## LOC100306416 – Histone H3, Glycine max

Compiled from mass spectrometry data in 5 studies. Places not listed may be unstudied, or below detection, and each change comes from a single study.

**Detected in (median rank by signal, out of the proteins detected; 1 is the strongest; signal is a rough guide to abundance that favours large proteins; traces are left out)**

leaf; rank 160 of 4000 (2 studies, 150 to 160)
alternative protein food; rank 600 of 4300 (1 study)
radicle; rank 520 of 3100 (1 study)
seed; rank 1200 of 3500 (1 study)